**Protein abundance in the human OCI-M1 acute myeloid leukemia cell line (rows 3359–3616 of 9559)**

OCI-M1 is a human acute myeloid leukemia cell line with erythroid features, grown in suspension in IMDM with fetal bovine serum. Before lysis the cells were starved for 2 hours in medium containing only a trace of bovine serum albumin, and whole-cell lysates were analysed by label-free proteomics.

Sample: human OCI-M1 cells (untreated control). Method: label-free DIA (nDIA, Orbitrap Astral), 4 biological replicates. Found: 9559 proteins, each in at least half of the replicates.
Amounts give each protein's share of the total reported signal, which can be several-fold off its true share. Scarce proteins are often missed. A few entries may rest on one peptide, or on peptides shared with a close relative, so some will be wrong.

Rank	Symbol	Protein	Share (ppm)
3359	ZNF598	E3 ubiquitin-protein ligase ZNF598	39
3360	SGPL1	Sphingosine-1-phosphate lyase 1	39
3361	MRPS14	Small ribosomal subunit protein uS14m	39
3362	TBC1D4	TBC1 domain family member 4	39
3363	RPS6KA2	Ribosomal protein S6 kinase alpha-2	39
3364	MCCC1	Methylcrotonoyl-CoA carboxylase subunit alpha, mitochondrial	39
3365	RTN4IP1	NAD(P)H oxidoreductase RTN4IP1, mitochondrial	39
3366	RAD18	E3 ubiquitin-protein ligase RAD18	39
3367	CAPN7	Calpain-7	39
3368	HSD17B8	(3R)-3-hydroxyacyl-CoA dehydrogenase	39
3369	EXOC8	Exocyst complex component 8	39
3370	RAP2C	Ras-related protein Rap-2c	39
3371	DOK2	Docking protein 2	39
3372	HCFC2	Host cell factor 2	39
3373	DHX57	Putative ATP-dependent RNA helicase DHX57	39
3374	AKAP8L	A-kinase anchor protein 8-like	38
3375	MRPS5	Small ribosomal subunit protein uS5m	38
3376	INPP5F	Phosphatidylinositide phosphatase SAC2	38
3377	AGAP2	Arf-GAP with GTPase, ANK repeat and PH domain-containing protein 2	38
3378	PDGFRA	Platelet-derived growth factor receptor alpha	38
3379	CHD7	Chromodomain-helicase-DNA-binding protein 7	38
3380	MTFP1	Mitochondrial fission process protein 1	38
3381	PDCD2	Programmed cell death protein 2	38
3382	ATXN2	Ataxin-2	38
3383	EIF2D	Eukaryotic translation initiation factor 2D	38
3384	WDR33	pre-mRNA 3' end processing protein WDR33	38
3385	TPMT	Thiopurine S-methyltransferase	38
3386	GATC	Glutamyl-tRNA(Gln) amidotransferase subunit C, mitochondrial	38
3387	NVL	Nuclear valosin-containing protein-like	38
3388	HAGH	Hydroxyacylglutathione hydrolase, mitochondrial	38
3389	CHMP1B	Charged multivesicular body protein 1b	38
3390	TUBGCP4	Gamma-tubulin complex component 4	38
3391	ALG2	Alpha-1,3/1,6-mannosyltransferase ALG2	38
3392	MED1	Mediator of RNA polymerase II transcription subunit 1	38
3393	CLIP2	CAP-Gly domain-containing linker protein 2	38
3394	XAB2	Pre-mRNA-splicing factor SYF1	38
3395	LACTB	Serine beta-lactamase-like protein LACTB, mitochondrial	38
3396	COMMD2	COMM domain-containing protein 2	38
3397	SLC38A5	Sodium-coupled neutral amino acid transporter 5	38
3398	EXOC5	Exocyst complex component 5	38
3399	CASP1	Caspase-1	38
3400	LIN7A	Protein lin-7 homolog A	38
3401	PPFIBP1	Liprin-beta-1	38
3402	PURA	Transcriptional activator protein Pur-alpha	38
3403	SAMSN1	SAM domain-containing protein SAMSN-1	38
3404	GINS4	DNA replication complex GINS protein SLD5	38
3405	PTP4A2	Protein tyrosine phosphatase type IVA 2	38
3406	SFXN2	Sideroflexin-2	38
3407	MED15	Mediator of RNA polymerase II transcription subunit 15	38
3408	XPO6	Exportin-6	38
3409	NACC1	Nucleus accumbens-associated protein 1	38
3410	GNPDA2	Glucosamine-6-phosphate deaminase 2	38
3411	PPFIA1	Liprin-alpha-1	38
3412	CCDC22	Coiled-coil domain-containing protein 22	38
3413	PIGU	GPI-anchor transamidase component PIGU	38
3414	MX1	Interferon-induced GTP-binding protein Mx1	38
3415	FOXK2	Forkhead box protein K2	38
3416	TTC27	Tetratricopeptide repeat protein 27	38
3417	UQCRH	Cytochrome b-c1 complex subunit 6, mitochondrial	38
3418	SLIT1	Slit homolog 1 protein	38
3419	SLC16A3	Monocarboxylate transporter 4	38
3420	WDR70	WD repeat-containing protein 70	38
3421	RBBP5	Retinoblastoma-binding protein 5	38
3422	CASP7	Caspase-7	38
3423	RPP25L	Ribonuclease P protein subunit p25-like protein	38
3424	LSG1	Large subunit GTPase 1 homolog	38
3425	KNTC1	Kinetochore-associated protein 1	38
3426	NBAS	NBAS subunit of NRZ tethering complex	37
3427	PACS2	Phosphofurin acidic cluster sorting protein 2	37
3428	TMED4	Transmembrane emp24 domain-containing protein 4	37
3429	HSD11B2	11-beta-hydroxysteroid dehydrogenase type 2	37
3430	UBR5	E3 ubiquitin-protein ligase UBR5	37
3431	FOCAD	Focadhesin	37
3432	NFATC2IP	NFATC2-interacting protein	37
3433	ABCD3	ATP-binding cassette sub-family D member 3	37
3434	SRXN1	Sulfiredoxin-1	37
3435	NFYC	Nuclear transcription factor Y subunit gamma	37
3436	HSPG2	Basement membrane-specific heparan sulfate proteoglycan core protein	37
3437	AP1S1	AP-1 complex subunit sigma-1A	37
3438	TGFBI	Transforming growth factor-beta-induced protein ig-h3	37
3439	IFITM2	Interferon-induced transmembrane protein 2	37
3440	PIP4K2A	Phosphatidylinositol 5-phosphate 4-kinase type-2 alpha	37
3441	CHD1	Chromodomain-helicase-DNA-binding protein 1	37
3442	DCUN1D1	DCN1-like protein 1	37
3443	MEN1	Menin	37
3444	RANGRF	Ran guanine nucleotide release factor	37
3445	CSNK1D	Casein kinase I isoform delta	37
3446	GPR179	Probable G-protein coupled receptor 179	37
3447	RANBP9	Ran-binding protein 9	37
3448	RNASEH2A	Ribonuclease H2 subunit A	37
3449	PTDSS2	Phosphatidylserine synthase 2	37
3450	MRPL27	Large ribosomal subunit protein bL27m	37
3451	FHL2	Four and a half LIM domains protein 2	37
3452	ATAD2	ATPase family AAA domain-containing protein 2	37
3453	LMAN2L	VIP36-like protein	37
3454	ELMOD2	ELMO domain-containing protein 2	37
3455	YIF1A	Protein YIF1A	37
3456	PPP2R2D	Serine/threonine-protein phosphatase 2A 55 kDa regulatory subunit B delta isoform	37
3457	ALG3	Dol-P-Man:Man(5)GlcNAc(2)-PP-Dol alpha-1,3-mannosyltransferase	37
3458	INTS3	Integrator complex subunit 3	37
3459	ACADS	Short-chain specific acyl-CoA dehydrogenase, mitochondrial	37
3460	SMAD9	Mothers against decapentaplegic homolog 9	37
3461	IRAK4	Interleukin-1 receptor-associated kinase 4	37
3462	TRIP11	Thyroid receptor-interacting protein 11	37
3463	NGDN	Neuroguidin	37
3464	SRBD1	S1 RNA-binding domain-containing protein 1	37
3465	STK10	Serine/threonine-protein kinase 10	37
3466	HEXA	Beta-hexosaminidase subunit alpha	37
3467	STX5	Syntaxin-5	37
3468	SEPTIN6	Septin-6	37
3469	EFL1	Elongation factor-like GTPase 1	37
3470	MED24	Mediator of RNA polymerase II transcription subunit 24	37
3471	METTL5	rRNA N(6)-adenosine-methyltransferase METTL5	37
3472	MT-ND4	NADH-ubiquinone oxidoreductase chain 4	37
3473	SMAP1	Stromal membrane-associated protein 1	37
3474	ATG16L1	Autophagy-related protein 16-1	37
3475	MTHFR	Methylenetetrahydrofolate reductase (NADPH)	37
3476	FRYL	Protein furry homolog-like	37
3477	TOMM7	Mitochondrial import receptor subunit TOM7 homolog	37
3478	DNAJC13	DnaJ homolog subfamily C member 13	37
3479	ELOVL5	Very long chain fatty acid elongase 5	37
3480	URM1	Ubiquitin-related modifier 1	37
3481	CDK5	Cyclin-dependent kinase 5	37
3482	PARP9	Protein mono-ADP-ribosyltransferase PARP9	37
3483	EML2	Echinoderm microtubule-associated protein-like 2	37
3484	CFAP298	Cilia- and flagella-associated protein 298	37
3485	DDX20	Probable ATP-dependent RNA helicase DDX20	37
3486	WAPL	Wings apart-like protein homolog	37
3487	POLR1F	DNA-directed RNA polymerase I subunit RPA43	37
3488	ARFIP2	Arfaptin-2	37
3489	TRAPPC6B	Trafficking protein particle complex subunit 6B	37
3490	EIF1AD	Probable RNA-binding protein EIF1AD	36
3491	POLR3A	DNA-directed RNA polymerase III subunit RPC1	36
3492	RAB24	Ras-related protein Rab-24	36
3493	PHIP	PH-interacting protein	36
3494	CNOT6	CCR4-NOT transcription complex subunit 6	36
3495	PDK1	[Pyruvate dehydrogenase (acetyl-transferring)] kinase isozyme 1, mitochondrial	36
3496	NUF2	Kinetochore protein Nuf2	36
3497	RRAS2	Ras-related protein R-Ras2	36
3498	KIF4A	Chromosome-associated kinesin KIF4A	36
3499	EIF4E2	Eukaryotic translation initiation factor 4E type 2	36
3500	PRUNE1	Exopolyphosphatase PRUNE1	36
3501	MRPL33	Large ribosomal subunit protein bL33m	36
3502	TRMT1L	tRNA (guanine(27)-N(2))-dimethyltransferase	36
3503	UBE3C	Ubiquitin-protein ligase E3C	36
3504	DOCK8	Dedicator of cytokinesis protein 8	36
3505	CCDC25	Coiled-coil domain-containing protein 25	36
3506	MED4	Mediator of RNA polymerase II transcription subunit 4	36
3507	GSN	Gelsolin	36
3508	RABL3	Rab-like protein 3	36
3509	SMYD5	Protein-lysine N-trimethyltransferase SMYD5	36
3510	GOLPH3	Golgi phosphoprotein 3	36
3511	XPO4	Exportin-4	36
3512	MOCS2	Molybdopterin synthase catalytic subunit	36
3513	DDX55	ATP-dependent RNA helicase DDX55	36
3514	DMAC2L	ATP synthase subunit s, mitochondrial	36
3515	MTR	Methionine synthase	36
3516	STARD7	StAR-related lipid transfer protein 7, mitochondrial	36
3517	SUZ12	Polycomb protein SUZ12	36
3518	SDF4	45 kDa calcium-binding protein	36
3519	DIDO1	Death-inducer obliterator 1	36
3520	ERGIC2	Endoplasmic reticulum-Golgi intermediate compartment protein 2	36
3521	CCDC93	Coiled-coil domain-containing protein 93	36
3522	ASL	Argininosuccinate lyase	36
3523	RRAS	Ras-related protein R-Ras	36
3524	AFG2B	ATPase family gene 2 protein homolog B	36
3525	IRF3	Interferon regulatory factor 3	36
3526	QSOX2	Sulfhydryl oxidase 2	36
3527	CDC42BPA	Serine/threonine-protein kinase MRCK alpha	36
3528	XPNPEP3	Xaa-Pro aminopeptidase 3	36
3529	UBE2E1	Ubiquitin-conjugating enzyme E2 E1	36
3530	REXO4	RNA exonuclease 4	36
3531	ATP6V0C	V-type proton ATPase 16 kDa proteolipid subunit c	36
3532	SPC25	Kinetochore protein Spc25	36
3533	AGO1	Protein argonaute-1	36
3534	BNIP1	Vesicle transport protein SEC20	36
3535	NUP58	Nucleoporin p58/p45	36
3536	FN3KRP	Ketosamine-3-kinase	36
3537	ANPEP	Aminopeptidase N	36
3538	ARHGAP18	Rho GTPase-activating protein 18	36
3539	DHX33	ATP-dependent RNA helicase DHX33	36
3540	CRBN	Protein cereblon	36
3541	NEDD4	E3 ubiquitin-protein ligase NEDD4	36
3542	RNASEH2B	Ribonuclease H2 subunit B	36
3543	RIMOC1	RAB7A-interacting MON1-CCZ1 complex subunit 1	36
3544	DBR1	Lariat debranching enzyme	36
3545	VPS33B	Vacuolar protein sorting-associated protein 33B	36
3546	CD37	Leukocyte antigen CD37	36
3547	HLTF	Helicase-like transcription factor	36
3548	GSK3B	Glycogen synthase kinase-3 beta	36
3549	ACSF2	Medium-chain acyl-CoA ligase ACSF2, mitochondrial	35
3550	RAB9A	Ras-related protein Rab-9A	35
3551	CTH	Cystathionine gamma-lyase	35
3552	POFUT1	GDP-fucose protein O-fucosyltransferase 1	35
3553	CLP1	Polyribonucleotide 5'-hydroxyl-kinase Clp1	35
3554	NBEAL2	Neurobeachin-like protein 2	35
3555	TIMM29	Mitochondrial import inner membrane translocase subunit Tim29	35
3556	PATL1	Protein PAT1 homolog 1	35
3557	TRADD	Tumor necrosis factor receptor type 1-associated DEATH domain protein	35
3558	OPA3	Optic atrophy 3 protein	35
3559	DCAKD	Dephospho-CoA kinase domain-containing protein	35
3560	CST3	Cystatin-C	35
3561	FCSK	L-fucose kinase	35
3562	PSMG3	Proteasome assembly chaperone 3	35
3563	OGFOD1	Prolyl 3-hydroxylase OGFOD1	35
3564	CLN6	Ceroid-lipofuscinosis neuronal protein 6	35
3565	RRAGC	Ras-related GTP-binding protein C	35
3566	THNSL1	Threonine synthase-like 1	35
3567	CHMP7	Charged multivesicular body protein 7	35
3568	DPCD	Protein DPCD	35
3569	FADS1	Acyl-CoA (8-3)-desaturase	35
3570	TMEM126B	Complex I assembly factor TMEM126B, mitochondrial	35
3571	DNAJC19	Mitochondrial import inner membrane translocase subunit TIM14	35
3572	UBE2A	Ubiquitin-conjugating enzyme E2 A	35
3573	MEA1	Male-enhanced antigen 1	35
3574	SLC35B4	Nucleotide sugar transporter SLC35B4	35
3575	SURF6	Surfeit locus protein 6	35
3576	HERC2	E3 ubiquitin-protein ligase HERC2	35
3577	IREB2	Iron-responsive element-binding protein 2	35
3578	VAV2	Guanine nucleotide exchange factor VAV2	35
3579	HACD2	Very-long-chain (3R)-3-hydroxyacyl-CoA dehydratase 2	35
3580	MRPL34	Large ribosomal subunit protein bL34m	35
3581	ACSM3	Acyl-coenzyme A synthetase ACSM3, mitochondrial	35
3582	PCCA	Propionyl-CoA carboxylase alpha chain, mitochondrial	35
3583	NDUFA1	NADH dehydrogenase [ubiquinone] 1 alpha subcomplex subunit 1	35
3584	ATXN3	Ataxin-3	35
3585	SETD7	Histone-lysine N-methyltransferase SETD7	35
3586	VPS13C	Intermembrane lipid transfer protein VPS13C	35
3587	AGMAT	Guanidino acid hydrolase, mitochondrial	35
3588	NQO1	NAD(P)H dehydrogenase [quinone] 1	35
3589	TBC1D9B	TBC1 domain family member 9B	35
3590	TRMT11	tRNA (guanine(10)-N(2))-methyltransferase TRMT11	35
3591	RABGAP1	Rab GTPase-activating protein 1	35
3592	SYK	Tyrosine-protein kinase SYK	35
3593	ICAM2	Intercellular adhesion molecule 2	35
3594	CTSS	Cathepsin S	35
3595	MPHOSPH6	M-phase phosphoprotein 6	35
3596	THG1L	Probable tRNA(His) guanylyltransferase	35
3597	HDHD2	Haloacid dehalogenase-like hydrolase domain-containing protein 2	35
3598	YOD1	Ubiquitin thioesterase OTU1	35
3599	UQCC1	Ubiquinol-cytochrome c reductase complex assembly factor 1	35
3600	NCOA5	Nuclear receptor coactivator 5	35
3601	F2RL3	Proteinase-activated receptor 4	35
3602	NF1	Neurofibromin	35
3603	TMEM230	Transmembrane protein 230	35
3604	TIMM9	Mitochondrial import inner membrane translocase subunit Tim9	34
3605	ACOT8	Acyl-coenzyme A thioesterase 8	34
3606	TANGO2	Transport and Golgi organization protein 2 homolog	34
3607	FNDC3A	Fibronectin type-III domain-containing protein 3A	34
3608	PRKCI	Protein kinase C iota type	34
3609	SCFD2	Sec1 family domain-containing protein 2	34
3610	MDP1	Magnesium-dependent phosphatase 1	34
3611	GOSR2	Golgi SNAP receptor complex member 2	34
3612	PRKAG2	5'-AMP-activated protein kinase subunit gamma-2	34
3613	IMPACT	Protein IMPACT	34
3614	GBP3	Guanylate-binding protein 3	34
3615	CTSL	Procathepsin L	34
3616	COMMD8	COMM domain-containing protein 8	34